# Positive-ion lipid species detected in the canine cancer cell line Jones

Cultured Jones cells from a canine tumour cell line panel were grown in RPMI 1640 with fetal bovine serum, harvested by trypsinisation, washed, and extracted with a methyl-tert-butyl ether method for reversed-phase LC-MS lipidomics. The panel was profiled to relate lipid makeup to sensitivity to ferroptosis, an iron-dependent cell death driven by peroxidation of polyunsaturated fatty acyl chains. Positive-ion mode mainly captures neutral lipids and sphingolipids such as triacylglycerols, diacylglycerols, cholesteryl esters, ceramides and sphingomyelins.

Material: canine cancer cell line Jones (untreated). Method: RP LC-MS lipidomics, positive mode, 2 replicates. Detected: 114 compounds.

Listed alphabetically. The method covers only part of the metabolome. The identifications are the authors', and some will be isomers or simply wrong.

molecule	seen_in
CE 20:2	2/2
Cer 18:0;O2/16:0	2/2
Cer 18:0;O2/24:1	1/2
Cer 18:1;O/20:0	1/2
Cer 18:1;O/22:0	1/2
Cer 18:1;O/24:0	2/2
Cer 18:1;O/24:1	2/2
Cer 18:1;O2/16:0	2/2
Cer 18:1;O2/18:0	2/2
Cer 18:1;O2/24:0	1/2
Cer 18:1;O2/24:1	2/2
Cer 18:1;O2/26:1	1/2
Cer 18:2;O2/16:0	2/2
Cer 18:2;O2/24:0	2/2
Coenzyme Q10	2/2
DG 14:0_16:0	2/2
DG 14:0_16:1	2/2
DG 15:0_15:0	1/2
DG 16:0_16:0	2/2
DG 16:0_16:1	2/2
DG 16:0_17:1	2/2
DG 16:0_18:0	2/2
DG 16:0_18:1	2/2
DG 16:0_20:3	1/2
DG 16:0_20:4	1/2
DG 16:0_22:1	2/2
DG 16:0_24:1	1/2
DG 16:1_18:1	2/2
DG 17:2_18:0	2/2
DG 18:0_18:0	2/2
DG 18:0_18:1	2/2
DG 18:0_20:2	2/2
DG 18:0_20:4	2/2
DG 18:0_22:4	1/2
DG 18:0_22:5	1/2
DG 18:1_18:1	2/2
DG 18:1_18:2	2/2
DG 18:1_19:1	1/2
DG 18:1_20:2	2/2
DG 18:1_20:4	2/2
DG 18:1_22:1	2/2
DG 18:1_22:2	1/2
DG 18:1_22:3 (tentative)	1/2
DG 18:1_22:5	1/2
DG 18:1_24:0	1/2
DG 18:1_24:1	1/2
HexCer 18:1;O2/16:0	2/2
HexCer 18:1;O2/22:0	1/2
HexCer 18:1;O2/24:0	2/2
SM 32:1;O2	2/2
SM 33:1;O2	2/2
SM 34:0;O2	2/2
SM 34:1;O2	2/2
SM 34:2;O2	2/2
SM 35:1;O2	2/2
SM 36:0;O2	1/2
SM 36:1;O2	2/2
SM 36:2;O2	2/2
SM 38:1;O2	2/2
SM 38:2;O2	2/2
SM 40:1;O2	2/2
SM 41:1;O2	2/2
SM 42:1;O2	2/2
SM 42:2;O2	2/2
SM 42:3;O2	2/2
SM 44:2;O2	2/2
ST 27:1;O	2/2
ST 27:2;O	2/2
TG 12:0_12:0_16:0	2/2
TG 12:0_14:0_16:0	2/2
TG 13:0_14:0_16:0	1/2
TG 14:0_14:0_16:0	2/2
TG 14:0_14:0_16:1	2/2
TG 14:0_15:0_16:0	2/2
TG 14:0_15:0_18:1	2/2
TG 14:0_15:0_18:4	2/2
TG 14:0_16:0_16:0	2/2
TG 14:0_16:0_16:1	2/2
TG 14:0_16:0_18:1	2/2
TG 14:0_16:1_17:1	2/2
TG 14:0_16:1_18:1	2/2
TG 15:0_16:0_16:0	2/2
TG 15:0_16:0_18:1	2/2
TG 15:0_16:1_18:1	2/2
TG 16:0_16:0_16:0	2/2
TG 16:0_16:0_18:0	2/2
TG 16:0_16:0_18:1	2/2
TG 16:0_16:1_18:1	2/2
TG 16:0_17:0_18:0	2/2
TG 16:0_17:0_18:1	2/2
TG 16:0_17:1_18:1	2/2
TG 16:0_18:0_18:0	2/2
TG 16:0_18:0_18:1	2/2
TG 16:0_18:0_20:0	2/2
TG 16:0_18:1_18:1	2/2
TG 16:0_18:1_22:0	1/2
TG 16:0_18:1_22:1	2/2
TG 16:0_18:1_24:1	2/2
TG 16:0_18:2_20:4	2/2
TG 16:1_18:1_20:3	2/2
TG 16:1_18:1_24:1	2/2
TG 17:0_18:1_18:1	2/2
TG 17:1_18:1_20:2	2/2
TG 18:0_18:0_18:1	2/2
TG 18:0_18:1_18:1	2/2
TG 18:0_18:1_19:1	1/2
TG 18:0_18:1_20:3	2/2
TG 18:1_18:1_18:1	2/2
TG 18:1_18:1_18:2	2/2
TG 18:1_18:1_19:1	2/2
TG 18:1_18:1_20:1	2/2
TG 18:1_18:1_22:2	2/2
TG 18:1_18:1_24:0	2/2
TG 18:1_20:1_22:3	1/2

Triacylglycerols and diacylglycerols make up most of the detected species, and the cholesteryl ester CE 20:2 is also listed. Several diacylglycerols carry polyunsaturated chains such as arachidonate (20:4) and docosapentaenoate (22:5), the type of acyl chain that is prone to peroxidation.